# carmil2 CARMIL2 in Danio rerio

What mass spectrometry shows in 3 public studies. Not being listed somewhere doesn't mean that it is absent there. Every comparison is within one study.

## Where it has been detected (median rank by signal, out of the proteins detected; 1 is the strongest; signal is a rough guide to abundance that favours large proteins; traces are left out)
embryo  no. 1500 of 7700 (1 study)
larva  no. 3700 of 6000 (1 study)
liver  no. 3600 of 5200 (1 study)